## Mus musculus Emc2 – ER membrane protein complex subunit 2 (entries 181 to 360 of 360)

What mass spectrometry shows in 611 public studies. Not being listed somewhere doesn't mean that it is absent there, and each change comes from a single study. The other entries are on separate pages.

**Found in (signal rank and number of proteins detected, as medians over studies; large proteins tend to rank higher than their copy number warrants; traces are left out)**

  left ventricle	no. 2200 of 4900 (4 studies, 1700 to 2400)
  spermatogonia	no. 2400 of 5900 (2 studies, 2200 to 2600)
  leukemia stem cells	no. 2500 of 6100 (2 studies, 2300 to 2600)
  lymph node T cells	no. 2600 of 7000 (1 study)
  glomerular endothelial cells	no. 2000 of 4000 (1 study)
  pancreatic cancer cells	no. 2700 of 7100 (1 study)
  neural retina	no. 2500 of 6200 (2 studies, 2400 to 2600)
  heart	no. 2100 of 4400 (23 studies, middle half 1700 to 2400)
  thalamus	no. 3000 of 8800 (1 study)
  neuroblastoma tumor	no. 2900 of 8200 (2 studies, 2200 to 3700)
  sublingual gland	no. 2000 of 3900 (1 study)
  muscle	no. 1900 of 3500 (2 studies, 1600 to 2200)
  cortical neurons (Mus musculus with West Nile virus)	no. 2200 of 4800 (1 study)
  heart left ventricle	no. 2300 of 5000 (3 studies, 1400 to 2400)
  muscle stem cells	no. 2500 of 5900 (2 studies, 2100 to 2800)
  preCFU-E bone marrow progenitors	no. 2200 of 4400 (1 study)
  preMegE bone marrow progenitors	no. 2100 of 4200 (1 study)
  NIH-3T3 cells	no. 2200 of 4600 (6 studies, 1900 to 2600)
  embryonic cerebral cortex	no. 2600 of 6200 (2 studies)
  peritoneal mast cells	no. 2300 of 4700 (1 study)
  pancreatic cancer organoids	no. 2400 of 5100 (1 study)
  brain	no. 2500 of 5800 (34 studies, middle half 2100 to 2800)
  T cells	no. 2600 of 6100 (3 studies, 2100 to 2800)
  LLC cells	no. 2500 of 5500 (1 study)
  tendon	no. 2000 of 3600 (1 study)
  circle of Willis	no. 2100 of 4000 (1 study)
  testis	no. 3000 of 7800 (4 studies, 1600 to 3700)
  gastrocnemius muscle	no. 2100 of 3800 (4 studies, 1600 to 2200)
  activated B cells	no. 3000 of 7800 (2 studies, 2500 to 3500)
  frontal cortex	no. 2500 of 5400 (2 studies, 2100 to 2900)
  spinal cord	no. 2000 of 3400 (4 studies, 1500 to 2400)
  heart infarct border zone	no. 1800 of 2900 (1 study)
  colon (Mus musculus with Citrobacter rodentium)	no. 2400 of 4700 (1 study)
  bone marrow monocytes	no. 2200 of 4100 (1 study)
  late 1-cell embryo	no. 2500 of 5200 (2 studies, 2300 to 2600)
  preosteoclasts	no. 2600 of 5600 (1 study)
  corpus callosum	no. 2500 of 5100 (2 studies, 2400 to 2500)
  embryonic stem cells	no. 2500 of 5300 (19 studies, middle half 2300 to 2800)
  cytotoxic T cells	no. 2800 of 6600 (5 studies, 2300 to 3500)
  γδT17 cells	no. 2700 of 6100 (1 study)
  embryo	no. 2600 of 5400 (2 studies, 2500 to 2700)
  hippocampus	no. 2500 of 5100 (26 studies, middle half 2300 to 3000)
  morula	no. 2300 of 4300 (2 studies, 1800 to 2900)
  aorta	no. 2400 of 4400 (3 studies, 2300 to 2400)
  hypothalamus	no. 2900 of 6700 (4 studies, 2000 to 3600)
  sciatic nerve	no. 2900 of 6400 (5 studies, 1500 to 3000)
  Ba/F3 cells	no. 2500 of 4900 (3 studies, 2000 to 3400)
  bone marrow pro/pre-B cells	no. 2300 of 4200 (1 study)
  cecum	no. 2400 of 4200 (1 study)
  ovary	no. 3000 of 6900 (2 studies, 2400 to 3600)
  T-cell blasts	no. 2300 of 4100 (1 study)
  MII oocytes	no. 2600 of 5200 (2 studies, 2400 to 2900)
  peritoneal exudate cells	no. 2500 of 4700 (1 study)
  lung neutrophils	no. 2300 of 4000 (2 studies, 2300 to 2400)
  marginal zone B cells	no. 2600 of 4900 (1 study)
  dentate gyrus granule cell layer	no. 2300 of 3700 (1 study)
  splenic marginal zone B cells	no. 2600 of 4900 (1 study)
  forepaw	no. 2200 of 3500 (1 study)
  skin fibroblasts	no. 2700 of 5400 (1 study)
  cerebral cortex	no. 3000 of 6300 (11 studies, middle half 2400 to 3300)
  intestine	no. 3300 of 7600 (3 studies, 2200 to 4200)
  striatum	no. 2900 of 5700 (7 studies, 2400 to 4600)
  late 2-cell embryo	no. 2800 of 5200 (2 studies, 2500 to 3100)
  forebrain	no. 3300 of 7600 (1 study)
  round spermatids	no. 3000 of 6100 (2 studies, 2800 to 3300)
  ML-1 cells	no. 3200 of 7000 (1 study)
  small intestine	no. 3200 of 6900 (1 study)
  olfactory bulb	no. 2400 of 3600 (3 studies, 1900 to 2700)
  calvaria	no. 2700 of 4600 (1 study)
  spleen B cells	no. 3000 of 5900 (2 studies, 2600 to 3400)
  activated splenocytes	no. 2900 of 5000 (1 study)
  bone marrow neutrophils	no. 2600 of 4100 (2 studies, 2600 to 2700)
  cortex	no. 3100 of 5400 (2 studies, 2800 to 3300)
  cultured hippocampal neurons	no. 2800 of 4400 (1 study)
  MH22a cells	no. 3300 of 6300 (1 study)
  liver sinusoidal endothelial cells	no. 3500 of 6500 (1 study)
  nucleus pulposus	no. 2800 of 4300 (1 study)
  femur	no. 3500 of 6200 (1 study)
  B cells	no. 3700 of 6800 (2 studies, 3200 to 4100)
  forearm bone	no. 3600 of 6400 (1 study)
  ileum	no. 3600 of 6100 (1 study)
  proximal colon	no. 3600 of 5900 (1 study)
  pelvis	no. 3700 of 6100 (1 study)
  blood myeloid cells	no. 3700 of 6000 (1 study)
  lung adenocarcinoma cells	no. 3500 of 5500 (1 study)
  gastruloids	no. 3400 of 5000 (1 study)
  embryo head	no. 4100 of 7400 (1 study)
  B16-F10 cells	no. 4100 of 7400 (1 study)
  distal colon	no. 3700 of 6000 (1 study)
  mini-oocytes	no. 3800 of 6000 (1 study)
  E0771 cells	no. 3900 of 6000 (1 study)

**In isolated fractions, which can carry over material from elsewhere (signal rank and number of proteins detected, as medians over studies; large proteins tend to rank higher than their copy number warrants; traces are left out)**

  B16-F10 cells, protein aggregates	no. 180 of 1400 (1 study)
  neocortex, polysomes	no. 310 of 2000 (1 study)
  lung, extracellular vesicles	no. 580 of 2600 (1 study)
  bone marrow-derived dendritic cells, phagosomes	no. 590 of 2300 (1 study)
  GT1-7 cells, light organelle pellet	no. 740 of 3500 (1 study)
  C2C12 cells, nucleus	no. 960 of 5800 (1 study)
  neocortex, 80S ribosomes	no. 640 of 2200 (1 study)
  GT1-7 cells, mitochondria	no. 790 of 3400 (1 study)
  cerebellum, synaptic membranes	no. 740 of 3000 (1 study)
  bone marrow, membranes	no. 1200 of 8500 (1 study)
  brain, pericentric heterochromatin	no. 730 of 2800 (1 study)
  hippocampus, synaptic membranes	no. 760 of 2900 (1 study)
  J774 macrophages, light membranes	no. 800 of 3100 (1 study)
  heart, membranes	no. 1000 of 4900 (1 study)
  brain microvessels, microvascular fragments	no. 1400 of 9100 (1 study)
  small intestinal epithelial cells, membranes	no. 1300 of 6400 (1 study)
  C2C12 cells, cytoplasm	no. 1400 of 6900 (1 study)
  brown adipocytes, mitochondria	no. 960 of 3200 (1 study)
  mesothelial cells, membranes	no. 1400 of 6000 (1 study)
  stem cells, chromatin	no. 1200 of 4300 (1 study)
  pluripotent stem cells, chromatin	no. 1400 of 5600 (1 study)
  inferior colliculus, synaptosome-enriched P2 fraction	no. 1400 of 4700 (1 study)
  liver, cytoplasm	no. 1600 of 6600 (1 study)
  cortical neuron soma, soma	no. 1700 of 5800 (1 study)
  hippocampus, synaptosomes	no. 2100 of 8100 (1 study)
  embryonic stem cells, nucleus	no. 1900 of 6700 (1 study)
  cerebral cortex, synaptosomes	no. 2200 of 8100 (1 study)

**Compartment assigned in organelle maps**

  endoplasmic reticulum and golgi apparatus	E14TG2a cells
  endoplasmic reticulum	cortical neurons

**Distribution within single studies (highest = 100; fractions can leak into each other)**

  liver mitochondria 100, kidney mitochondria 25, brown adipose tissue mitochondria 17, heart mitochondria 4
  podocytes 100, mesangial cells 51, glomerular endothelial cells 44
  blastocyst 100, MII oocytes 53, late 1-cell embryo 46, morula 43, down to 4-cell embryo 30
  gonadal adipose tissue 100, subcutaneous white adipose tissue 64, skeletal muscle 50, liver 50, down to small intestine 10
  dorsal root ganglion 100, dorsal spinal cord 80, paw skin 47, sciatic nerve 33
  fractions of neural stem cells: nucleus 100, whole 55, cytosol 16
  fractions of 4T1 cells: 2800 g pellet 100, blebbisomes 99, motile vesicles 31, large extracellular vesicles 23, down to small extracellular vesicles 3

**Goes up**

  high-fat diet vs normal chow diet [aorta arch of adult male Ldlr-/- mice]: 1.7x (n=5)
  LPS + IL-4 stimulation vs naive [primary B cells from mouse lymph nodes, activated in culture]: 1.6x (n=3)
  activated vs naive [primary B cells from mouse lymph nodes]: 1.6x (n=3)
  anti-CD40 (40 h) vs naive [B cells purified from lymph nodes of adult C57BL/6 mice]: 1.5x (n=3)
  anti-CD40 + IL-4 (40 h) vs naive [B cells purified from lymph nodes of adult C57BL/6 mice]: 1.7x (n=3)
  anti-IgM (40 h) vs naive [B cells purified from lymph nodes of adult C57BL/6 mice]: 1.8x (n=3)
  anti-IgM + anti-CD40 (40 h) vs naive [B cells purified from lymph nodes of adult C57BL/6 mice]: 1.7x (n=3); this study has 2 more such comparisons
  repetitive mild closed head injury with vehicle vs naive uninjured [brain of adult male C57BL/6 mice]: 2.1x (n=4)
  CD3/CD28 activation for 24 h vs non-stimulated, empty vector [primary CD4+ T cells from mice transduced with an empty vector]: 1.7x (n=4)
  CD3/CD28 activation for 48 h vs non-stimulated, empty vector [primary CD4+ T cells from mice transduced with an empty vector]: 2x (n=4)
  CYLD-deficient vs wild-type, day 3 of reprogramming [mouse embryonic fibroblasts and early iPSC colonies during reprogramming with Yamanaka factors]: 1.7x (n=3)
  CYLD-deficient vs wild-type, day 4 of reprogramming [mouse embryonic fibroblasts and early iPSC colonies during reprogramming with Yamanaka factors]: 1.8x (n=3)
  120 h vs 0 h [mouse embryonic stem cell-derived gastruloids]: 1.6x (n=3)
  96 h vs 0 h [mouse embryonic stem cell-derived gastruloids]: 1.7x (n=3)
  IgE and IL-33 vs untreated [cultured primary mouse mast cells]: 1.6x (n=4)
  IL-4 and IL-33 vs untreated [cultured primary mouse mast cells]: 1.6x (n=4)
  IgE, IL-4 and IL-33 vs untreated [cultured primary mouse mast cells]: 2x (n=4)
  24 h 2D culture of primary hepatocytes vs whole liver [primary hepatocytes isolated from liver of adult male C57BL/6NTac mice and 2D-cultured vs liver of adult male C57BL/6NTac mice]: 2.3x (n=8)
  zygotene vs leptotene spermatocytes [sorted male germ cells from mouse testis]: 1.8x (n=3)

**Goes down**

  Lactobacillus reuteri lysate vs untreated, day 8 of differentiation [3T3-L1 adipocytes differentiated in culture]: 1.5x (n=4)
  Emc3 knockout vs floxed control [brown adipose tissue of mice]: 3x (n=3)
  PD184352 (2 uM) vs no inhibitor, both GP33-stimulated for 24 h [CD8 T cells sorted from lymph nodes of P14 TCR-transgenic mice after in vitro peptide stimulation]: 1.7x (n=3)
  Ant2 knockout vs wild type [CD8 T cells from spleen of mice]: quantified only in Wild type (n=5)
  PD0325901 only (CHIR99021 withdrawn) for 3 days vs 2iL [mouse E14Tg2a embryonic stem cells]: 1.9x (n=3)
  Ssbp1 knockout vs control [ultrapure mitochondria isolated from hearts of 17-week-old mice]: 1.3x (n=5)
  SEKI melanoma xenograft cachexia vs tumour-free controls, males [liver of BALB/c nude mice]: 1.3x (n=2)
  valinomycin vs vehicle [mouse NIH-3T3 fibroblasts]: quantified only in DMSO control (n=3)
  postnatal day 5 vs day 2 [oocytes isolated from mouse ovaries]: 1.7x (n=6)
  Pkp2 conditional knockout vs control [right ventricle of mice]: 1.3x (n=5)
  14-week-old vs 4-week-old females [sciatic nerve of C57BL/6J mice]: 1.5x (n=3)
  smooth muscle-specific LRP1 knockout vs wild type [superior mesenteric artery of 14-week-old mice]: 1.7x (n=4)

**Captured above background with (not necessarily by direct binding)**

  CLOCK pull-down vs IgG control, ZT4 [chromatin immunoprecipitates from formaldehyde-crosslinked kidney of C57BL/6N mice]: quantified only in CLOCK ZT4 (n=4)
  B2 SINE 5' fragment RNA pull-down vs biotin-only pull-down [sciatic nerve axoplasm of mice, pulled down with biotinylated RNA]: 3x (n=3)
  B2 SINE 3' fragment RNA pull-down vs biotin-only pull-down [sciatic nerve axoplasm of mice, pulled down with biotinylated RNA]: 2.8x (n=3)

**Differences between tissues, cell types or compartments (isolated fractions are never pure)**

  MoVes vs small EVs [extracellular vesicles from mouse 4T1 breast cancer cells]: 12x higher (n=3)
  brain capillary fraction vs whole brain lysate [Mus musculus]: 1.9x higher (n=4)
  isolated brain endothelial cells vs full brain tissue [Mus musculus]: 2.3x higher (n=4)
  BFP-positive vs reporter-negative cells [FACS-sorted cells from mouse embryonic stem cell-derived gastruloids]: 1.9x lower (n=3)
  kidney vs liver [Mus musculus mitochondria]: 3.9x lower (n=5)
  kidney vs brain [Mus musculus]: 1.4x higher (n=2)
  kidney vs liver, ZT7 [Mus musculus nuclear extract]: 1.6x lower (n=3)
  liver vs heart [Mus musculus mitochondria]: 24x higher (n=5)
  lobule layer 8 vs lobule layer 1 [hepatocytes sorted by CD73 and E-cadherin from mouse liver]: 1.7x lower (n=5)
  liver vs brain [Mus musculus]: 1.6x higher (n=2)
  liver vs brain [Mus musculus]: 1.3x higher (n=2)
  lung vs kidney [Mus musculus]: 1.7x higher (n=3)
  lung vs liver, ZT7 [Mus musculus nuclear extract]: 2.2x lower (n=3)
  lung vs liver, ZT10 [Mus musculus nuclear extract]: 2.1x lower (n=3)
  nucleus vs whole cell input [mouse neural stem cells]: 1.8x higher (n=4)
  nucleus vs cytosol [mouse neural stem cells]: 5.9x higher (n=4)
  pDC vs cDC1 [Mus musculus]: 1.6x higher (n=4)
  pDC vs cDC2 [Mus musculus]: 1.6x higher (n=4)
  podocytes vs endothelial cells [Mus musculus]: 2.3x higher (n=5)